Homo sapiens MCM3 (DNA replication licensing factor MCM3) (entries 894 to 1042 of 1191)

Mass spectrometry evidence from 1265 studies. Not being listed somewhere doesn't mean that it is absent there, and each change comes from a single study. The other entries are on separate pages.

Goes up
small extracellular vesicles from the supernatant of human iPSC-derived astrocytes; JC polyomavirus infection (day 28) vs mock infection: quantified only in JCPyV D28 (n=4)
human induced pluripotent stem cells differentiated into keratinocytes in culture; passage 0 vs day 17 of differentiation: 1.7-fold (n=5)
human iPSC-derived (KOLF2.1J) neurons differentiated for 21 days; H1N1 (MOI 5, 48 h) vs mock infection: 1.5-fold (n=3)
human K029A melanoma cells; chronic BRAF-inhibitor resistant vs parental, both DMSO-treated: 1.4-fold (n=3)
human KGN granulosa tumor cells; PUM2 siRNA vs non-targeting siRNA: 1.9-fold (n=3)
kidney organoids differentiated from human induced pluripotent stem cells; day 34 vs day 22 of differentiation: 1.6-fold (n=3)
liver tissue from patients with hepatocellular carcinoma; hepatocellular carcinoma tumor vs adjacent non-tumor tissue: 9.2-fold (n=124)
liver tissue of hepatocellular carcinoma patients; hepatocellular carcinoma tumor vs matched adjacent non-tumor tissue: 6.6-fold (n=8)
formalin-fixed paraffin-embedded liver tissue from patients with hepatocellular carcinoma; lymphocyte-rich hepatocellular carcinoma vs adjacent normal tissue: 2.1-fold (n=13)
immune cell-depleted cell pellets (tumor, hepatocyte and stromal cells) from liver tissue of patients with hepatocellular carcinoma; hepatocellular carcinoma tumor vs adjacent non-tumorous liver: 4.2-fold (n=29)
lung tissue of non-small cell lung cancer patients; lung tumor vs normal tumor-adjacent tissue: 2.5-fold (n=25)
early-stage non-small cell lung cancer tumours; squamous cell carcinoma vs adenocarcinoma: 1.6-fold (n=32)
early-stage non-small cell lung cancer tumours; large cell carcinoma vs adenocarcinoma: 1.6-fold (n=22)
early-stage non-small cell lung cancer tumours; large cell neuroendocrine carcinoma vs adenocarcinoma: 2.6-fold (n=10)
primary non-small cell lung tumours from patients; squamous cell carcinoma vs adenocarcinoma: 2.4-fold (n=24)
human MDA-MB-231 breast cancer cells; actinomycin D (18 h) vs untreated: 1.7-fold (n=5)
monocyte-derived myeloid cells from healthy human blood donors; CAF-induced MDSC vs immature dendritic cells: 1.6-fold (n=3)
formalin-fixed paraffin-embedded pancreas tissue from people; acinar cell carcinoma vs normal: 8.1-fold (n=9)
formalin-fixed paraffin-embedded pancreas tissue from people; pancreatoblastoma vs normal: 26-fold (n=9)
formalin-fixed paraffin-embedded pancreas tissue from people; pancreatic ductal adenocarcinoma vs normal: 5.2-fold (n=9)
formalin-fixed paraffin-embedded pancreas tissue from people; pancreatoblastoma vs acinar cell carcinoma: 3-fold (n=10)
neurons differentiated from human pluripotent stem cells; fragile X syndrome vs control: 2-fold (n=4)
laser-microdissected cells from formalin-fixed prostate tissue of a patient with signet ring cell carcinoma; signet ring carcinoma cells vs non-cancerous epithelial cells: 8.4-fold (n=3)
human induced pluripotent stem cell-derived retinal pigment epithelium monolayers; 48 h after enzymatic dissociation vs undissociated monolayer: 3.5-fold (n=3)
human RPE1 cells arrested in G1 with palbociclib; palbociclib alone (enlarged) vs palbociclib plus Torin1 for 6 days: 2.3-fold (n=3)
human RPE1 cells arrested in G1 with palbociclib; enlarged cells vs contact-inhibited cells, both in palbociclib for 6 days: 2.9-fold (n=3)
PMA-differentiated human THP-1 macrophages; MVA infection (12 h) vs mock-infected (12 h): 1.4-fold (n=2)
PMA-differentiated human THP-1 macrophages; MVA infection with cytosine arabinoside (12 h) vs mock-infected (12 h): 1.4-fold (n=2)
human thymus tissue; type B3 thymoma vs type A thymoma: 5.8-fold (n=5)

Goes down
human 1BR3-hTERT immortalized fibroblasts; 6 Gy irradiation (48 h) vs untreated, in PBRM1 knockout cells: 3.6-fold (n=2)
human A375 melanoma cells; 6-thioguanine vs untreated, in parental cells: 2.5-fold (n=3, technical repeats)
human A375 melanoma cells; vemurafenib (24 h) vs untreated: 1.5-fold (n=3)
human A549 lung adenocarcinoma cells; bleomycin (60 ug/mL, 72 h) vs DMSO control: 6.3-fold (n=5)
human A549 lung carcinoma cells; cisplatin vs dimethylformamide vehicle: 2.7-fold (n=5)
human A549 lung carcinoma cells; 4 Gy ionizing radiation vs unirradiated, both control siRNA: 1.7-fold (n=3)
human A549 lung carcinoma cells; 4 Gy ionizing radiation vs unirradiated, both PRDX6 knockdown: 1.8-fold (n=3)
human A673 Ewing sarcoma cells with doxycycline-inducible EWSR1-FLI1 shRNA; doxycycline-induced EWSR1-FLI1 knockdown vs untreated: 1.7-fold (n=3)
differentiated polarized monolayers of human ARPE-19 cells; LPS (24 h) vs untreated: 1.4-fold (n=3)
human ASC/TERT1 adipose-derived mesenchymal stem cells carrying an empty vector; osteogenic induction for 14 days vs growth medium (day 0), mock control cells: 1.8-fold (n=3)
human ASC/TERT1 adipose-derived mesenchymal stem cells carrying a control shRNA vector; osteogenic induction for 14 days vs growth medium (day 0), control shRNA cells: 1.6-fold (n=3)
human BT474 breast cancer cells; 20 µM E2 vs untreated: 1.8-fold (n=4)
human cerebral organoids derived from stem cells; day 25 vs day 0 of differentiation: 1.8-fold (n=4)
human cerebral organoids derived from stem cells; day 43 vs day 0 of differentiation: 2-fold (n=4)
human cerebral organoids derived from stem cells; day 70 vs day 0 of differentiation: 3-fold (n=4)
human cerebral organoids derived from stem cells; day 120 vs day 0 of differentiation: 3.4-fold (n=4)
human CHLA-25 Ewing sarcoma cells with doxycycline-inducible EWSR1-ERG shRNA; doxycycline-induced EWSR1-ERG knockdown vs untreated: 1.7-fold (n=3)
differentiated epithelial cells of human colon organoids grown in vitro vs stem cells of human colon organoids grown in vitro; differentiated cells vs stem cells: 1.7-fold (n=3)
human colorectal cancer patient-derived organoid cells; IKKα knockout vs wild type: 4.4-fold (n=3)
cortical neurons differentiated from human induced pluripotent stem cells vs neural progenitor cells differentiated from human induced pluripotent stem cells; neurons vs neural progenitor cells: 11-fold (n=6)
10-week cortical organoids differentiated from human induced pluripotent stem cells vs human induced pluripotent stem cells (UCLiOO017-A-1 line); cortical organoids (IDMA medium) vs undifferentiated iPSCs: 47-fold (n=3)
10-week cortical organoids differentiated from human induced pluripotent stem cells vs human induced pluripotent stem cells (UCLiOO017-A-1 line); cortical organoids (BrainPhys medium) vs undifferentiated iPSCs: 56-fold (n=3)
CT5-3hTERT cancer-associated fibroblast spheroids; everolimus vs DMSO: 2.3-fold (n=3)
CT5-3hTERT cancer-associated fibroblast spheroids; luminespib vs DMSO: 2.8-fold (n=3)
CT5-3hTERT cancer-associated fibroblast spheroids; omipalisib vs DMSO: 2.2-fold (n=3)
normal human dermal fibroblasts cultured in vitro; conversion into adipocyte-like cells vs non-converted fibroblasts: 6-fold (n=6)
human neural stem cells differentiated in culture for 14 days vs human neural stem cells in culture; 14 days of differentiation (PBS) vs undifferentiated: 2-fold (n=3)
human neocortex-derived neuroepithelial stem cell cultures; 30 days of differentiation vs undifferentiated stem cells: 6.1-fold (n=3)
human neocortex-derived neuroepithelial stem cell cultures; 60 days of differentiation vs undifferentiated stem cells: 12-fold (n=3)
human neocortex-derived neuroepithelial stem cell cultures; 90 days of differentiation vs undifferentiated stem cells: 8.8-fold (n=3)
human neocortex-derived neuroepithelial stem cell cultures; 120 days of differentiation vs undifferentiated stem cells: 9.6-fold (n=2)
conditioned medium of human DiFi colorectal cancer cells; 3D bioreactor vs 2D plate culture, exomeres: quantified only in Exomere 2D (n=3)
embryoid bodies differentiated from human HS980 embryonic stem cells vs human HS980 embryonic stem cells; embryoid body differentiation vs undifferentiated stem cells: 1.4-fold (n=3)
human EW-22 Ewing sarcoma cells with doxycycline-inducible EWSR1-FLI1 shRNA; doxycycline-induced EWSR1-FLI1 knockdown vs untreated: 2.3-fold (n=3)
human EW-3 Ewing sarcoma cells with doxycycline-inducible EWSR1-ERG shRNA; doxycycline-induced EWSR1-ERG knockdown vs untreated: 1.7-fold (n=3)
human H1944 lung adenocarcinoma cells grown after hormone deprivation; hydrocortisone (2.75 µM, 48 h) vs vehicle: 1.7-fold (n=3)
human HCC827 lung adenocarcinoma cells; gefitinib-resistant HCC827/GR vs parental HCC827: 2.6-fold (n=3)
human HCCLM3 hepatocellular carcinoma cells; TGFB1 (10 ng/mL, 48 h) vs untreated: 1.6-fold (n=3)
human HCT116 colorectal cancer cells; CSC-enriched spheroids in serum-free 3D culture vs adherent parental cells in serum-containing medium: 1.6-fold (n=3)
human HEK293 cells; MRPS31 knockout vs wild type: 1.5-fold (n=4)
human HEK293 cells; COX6B1 knockout vs wild type: 1.5-fold (n=3)
human HEK293 cells; ATP5F1B knockout vs wild type: 1.5-fold (n=3)
hepatic progenitor cells (day 9 of differentiation) derived from human embryonic stem cells; HNF4A SUMO consensus motif mutant (K365R, D367A) vs wild type, at day 9: quantified only in Day 9 WT (n=4)
human embryonic stem cell-derived skeletal muscle myotubes (GENEA016 line) differentiated in culture; testosterone, follistatin and myokine cocktail combined vs untreated: 1.6-fold (n=3)
human embryonic stem cell-derived skeletal muscle myotubes (GENEA016 line) differentiated in culture; follistatin vs untreated: 1.6-fold (n=3)
human HT-1080 fibrosarcoma cells; miR-940 overexpression vs control pre-miR transfection: 1.6-fold (n=4)
human HT29 colorectal cancer cells; PHD2 and GSTP1 double knockout vs control: 2.5-fold (n=3)
human HT-29 colorectal adenocarcinoma cells; 50 µM mitragynine (24 h) vs DMSO vehicle: 1.6-fold (n=5)
human hTERT RPE-1 retinal pigment epithelial cells; ionizing radiation-induced senescence vs proliferating cells: 12-fold (n=4)
NP-40-insoluble fraction of human IMR90 lung fibroblasts; replicative senescent vs proliferative: 2.6-fold (n=4)
NP-40-insoluble fraction of human IMR90 lung fibroblasts; replicative senescent vs proliferative, both ATP-supplemented: 2.6-fold (n=4)
NP-40-soluble fraction of human IMR90 lung fibroblasts; replicative senescent vs proliferative: 2.6-fold (n=4)
NP-40-soluble fraction of human IMR90 lung fibroblasts; replicative senescent vs proliferative, both ATP-supplemented: 2.5-fold (n=4)
total lysate of human IMR90 lung fibroblasts; replicative senescent vs proliferative: 2.4-fold (n=4)
proliferative early-passage human IMR90 lung fibroblasts; Inflachromene (5 days) vs untreated: 15-fold (n=3)
proliferative early-passage human IMR90 lung fibroblasts; serum starvation (0.01% FBS, 1 day) vs complete medium: 4-fold (n=3)
human IMR90 lung fibroblasts; replicative senescence vs proliferative cells: 2-fold (n=4)
human IMR90 lung fibroblasts; replicative senescence vs proliferative: 1.6-fold (n=4)
human IMR90 lung fibroblasts; replicative senescence vs proliferative, both treated with 8 uM Bortezomib for 4 h: 1.6-fold (n=4)
induced hepatocytes differentiated from human iPSCs in culture vs human induced pluripotent stem cells; induced hepatocytes vs iPSCs, both control: 10-fold (n=5)
human hiPSC-derived Ngn2-induced neurons vs human hiPSCs; Ngn2-induced neurons (18 days) vs hiPSCs: 7.4-fold (n=2)
H9 human embryonic stem cells differentiating into induced neurons by NGN2 induction; day 2 vs day 0 of neuronal differentiation: 1.3-fold (n=2)
H9 human embryonic stem cells differentiating into induced neurons by NGN2 induction; day 4 vs day 0 of neuronal differentiation: 1.7-fold (n=2)
H9 human embryonic stem cells differentiating into induced neurons by NGN2 induction; day 6 vs day 0 of neuronal differentiation: 1.8-fold (n=2)
H9 human embryonic stem cells differentiating into induced neurons by NGN2 induction; day 8 vs day 0 of neuronal differentiation: 2-fold (n=2); this study has 2 more such comparisons
human iPSC-derived NGN2-induced glial-free excitatory neurons (igNeurons) differentiated from iPSCs; 9 days of differentiation vs undifferentiated iPSCs: 26-fold (n=3)
human iPSC-derived NGN2-induced glial-free excitatory neurons (igNeurons) differentiated from iPSCs; day 15 vs day 9 of differentiation: 3.3-fold (n=3)
human iPSC-derived NGN2-induced glial-free excitatory neurons (igNeurons) differentiated from iPSCs; day 40 neurons vs undifferentiated iPSCs: 570-fold (n=3)
human iPSC-derived cells carrying doxycycline-inducible NGN2, cultured feeder-free; day 7 of neuronal induction vs undifferentiated iPSCs: 11-fold (n=3)
human iPSC-derived cells carrying doxycycline-inducible NGN2, cultured feeder-free; day 14 of neuronal induction vs undifferentiated iPSCs: 4.4-fold (n=3)
human iPSC-derived cardiomyocytes; day 60 vs day 5 of maturation, wild type: 5.1-fold (n=3)
human iPSC-derived cardiomyocytes; day 60 vs day 5 of maturation, cTnC D65A mutant: 9-fold (n=3)
human iPSC-derived endothelial cells vs human induced pluripotent stem cells; iPSC-derived endothelial cells (day 21) vs undifferentiated iPSCs: 25-fold (n=3)
human induced pluripotent stem cells differentiated into keratinocytes in culture; day 17 of differentiation vs day 0: 5.3-fold (n=5)
human KOLF2.1J iPSCs differentiated into neurons in culture; day 7 of neuronal differentiation vs undifferentiated iPSCs: 8.6-fold (n=5)
human KOLF2.1J iPSCs differentiated into neurons in culture; day 10 of neuronal differentiation vs undifferentiated iPSCs: 20-fold (n=5)
human KOLF2.1J iPSCs differentiated into neurons in culture; day 14 of neuronal differentiation vs undifferentiated iPSCs: 22-fold (n=5)
human KOLF2.1J iPSCs differentiated into neurons in culture; day 21 of neuronal differentiation vs undifferentiated iPSCs: 15-fold (n=5)
human KOLF2.1J iPSCs differentiated into neurons in culture; day 28 of neuronal differentiation vs undifferentiated iPSCs: 18-fold (n=5)
human NGN3-inducible iPSC-derived neurons (NGN3m line) differentiated in culture; day 5 vs day 0 of doxycycline-induced NGN3 differentiation: 2.7-fold (n=3)
human NGN3-inducible iPSC-derived neurons (NGN3m line) differentiated in culture; day 5 vs day 3 of doxycycline-induced NGN3 differentiation: 1.8-fold (n=3)
human Ff-I01 iPSCs differentiated into hepatocyte-like cells in 2D culture; day 4 of differentiation vs day 0 iPSCs: 2.4-fold (n=2)
human Ff-I01 iPSCs differentiated into hepatocyte-like cells in 2D culture; day 7 of differentiation vs day 0 iPSCs: 2.9-fold (n=3)
human Ff-I01 iPSCs differentiated into hepatocyte-like cells in 2D culture; day 9 of differentiation vs day 0 iPSCs: 3.5-fold (n=3)
human Ff-I01 iPSCs differentiated into hepatocyte-like cells in 2D culture; day 11 of differentiation vs day 0 iPSCs: 4.9-fold (n=3); this study has 3 more such comparisons
human jejunal enteroids derived from adult stem cells; basal-out suspension culture vs Matrigel culture, both in differentiation medium for 6 days: 1.9-fold (n=4)
human jejunal enteroids derived from adult stem cells; apical-out suspension culture vs Matrigel culture, both in differentiation medium for 6 days: 27-fold (n=4)
chronically BRAF-inhibitor adapted human K029A melanoma cells; pitavastatin (24 h) vs DMSO, in LacZ-expressing cells: 1.3-fold (n=3)
lysosomes isolated by Lyso-IP from human K562 CRISPRi cells (total lysosomal extract); MYLIP knockdown vs non-targeting control: 1.5-fold (n=3)
lysosomes isolated by Lyso-IP from human K562 CRISPRi cells (total lysosomal extract); ATP6V1E1 knockdown vs non-targeting control: 2.4-fold (n=3)
human KGN granulosa tumor cells; 50 µM forskolin (24 h) vs ethanol solvent control: 1.9-fold (n=3)
immortalized human KM155C25 skeletal muscle satellite cells; differentiation day 1 (24 h) vs proliferating myoblasts (day -1): 1.5-fold (n=3)
immortalized human KM155C25 skeletal muscle satellite cells; differentiation day 2 (48 h) vs proliferating myoblasts (day -1): 2.1-fold (n=3)
immortalized human KM155C25 skeletal muscle satellite cells; differentiation day 3 (72 h) vs proliferating myoblasts (day -1): 2.6-fold (n=3)
immortalized human KM155C25 skeletal muscle satellite cells; differentiation day 4 (96 h) vs proliferating myoblasts (day -1): 2.9-fold (n=3)
human LNCaP cells grown in charcoal-stripped serum medium; 10 nM R1881 vs ethanol vehicle: 3.6-fold (n=3)
human LUHMES cells differentiated towards neurons in culture; day 15 of differentiation vs day 0, wild type: 5.7-fold (n=3)
membrane proteins from human lung adenocarcinoma cell lines; CL1-5 cell line vs CL1-0 cell line: quantified only in CL1-0 (n=3)
monocyte-derived myeloid cells from healthy human blood donors vs monocytes from healthy human blood donors; M1 macrophages vs monocytes: 6-fold (n=3)
monocyte-derived myeloid cells from healthy human blood donors vs monocytes from healthy human blood donors; M2 macrophages vs monocytes: 5.6-fold (n=3)
human MCF10A cells; TGF-β1 (10 days) vs untreated: 1.6-fold (n=2)
human MCF7 breast cancer cells; STARD7 shRNA knockdown vs control shRNA: 1.8-fold (n=3)
human MDA-MB-231 breast cancer cells; PLXNB2 siRNA knockdown vs control siRNA, both as clusters: 1.6-fold (n=3)
human MDA-MB-231 breast cancer cells; CD44 siRNA knockdown vs control: 1.7-fold (n=3)
human MDA-MB-231 breast cancer cells; palbociclib (7 days) vs DMSO, in serum-containing medium: 2.2-fold (n=2)
human MDA-MB-231 breast cancer cells; palbociclib (7 days) vs DMSO, serum-free medium for the last 24 h: 2-fold (n=3)
human MDA-MB-435 cells; CPYPP (10 µM, 24 h) vs untreated: 1.6-fold (n=2)
Mel-167 circulating melanoma tumor cell line with doxycycline-inducible CTTN shRNA; doxycycline-induced CTTN knockdown vs uninduced: 1.6-fold (n=3)
human MHH-ES-1 Ewing sarcoma cells with doxycycline-inducible EWSR1-FLI1 shRNA; doxycycline-induced EWSR1-FLI1 knockdown vs untreated: 2.4-fold (n=3)
human MM.1S multiple myeloma cells; palbociclib (24 h) vs DMSO: 1.4-fold (n=2)
human MOLM-14 acute myeloid leukemia cells; crenolanib plus HPI-1 combination vs DMSO control: 1.3-fold (n=3)
human iPSC-derived patterned motor neurons; differentiation time point 10 vs time point 1: 2.5-fold (n=2)
immortalized human skeletal muscle cells (7304.1 line) in differentiation medium vs immortalized human skeletal muscle cells (7304.1 line) in proliferation medium; differentiation medium vs proliferation medium: 1.5-fold (n=3)
primary human myotubes differentiated in culture from skeletal muscle myoblasts in serum-free medium; day 10 vs day 1 of differentiation, without IGF1: 4.8-fold (n=4)
primary human myotubes differentiated in culture from skeletal muscle myoblasts in serum-free medium; day 10 vs day 1 of differentiation, with IGF1: 5.6-fold (n=4)
neural progenitor cells differentiated from human induced pluripotent stem cells vs human induced pluripotent stem cells; neural progenitor cells vs pluripotent stem cells: 4.2-fold (n=6)
iPSC-derived neural stem cells from human donors; 3D neurosphere culture vs 2D monolayer culture: 1.7-fold (n=5)
human OMM2.5 uveal melanoma cells expressing Cas9 with a doxycycline-inducible CDS2 sgRNA; doxycycline-induced CDS2 knockout vs DMSO vehicle: 1.7-fold (n=3)
human high-grade serous ovarian cancer cells; BCL2 inhibitor (72 h) vs DMSO: 2.2-fold (n=3)
human high-grade serous ovarian cancer cells; MEK inhibitor (72 h) vs DMSO: 1.5-fold (n=3)